Trpm1, Transient receptor potential cation channel subfamily M member 1, Mus musculus [Q2TV84]

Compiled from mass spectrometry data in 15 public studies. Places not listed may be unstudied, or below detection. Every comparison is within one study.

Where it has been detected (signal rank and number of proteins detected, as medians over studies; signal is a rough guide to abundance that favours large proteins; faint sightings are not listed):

C2C12 myotubes — no. 2300 of 3600 (1 study)
cortical GFP-negative cells — no. 2600 of 4700 (1 study)
neural retina — no. 3000 of 6200 (2 studies, 2900 to 3200)
retina — no. 3200 of 5400 (6 studies, 1800 to 4900)
lung tumor — no. 3300 of 5500 (1 study)
brain — no. 5300 of 8400 (2 studies, 5200 to 5400)

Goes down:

DSS colitis day 80 vs healthy [decellularized extracellular matrix of colon from mice]: quantified only in healthy (n=5)

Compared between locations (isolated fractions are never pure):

dorsal spinal cord vs dorsal root ganglia [Mus musculus]: quantified only in Spinal cord (n=6)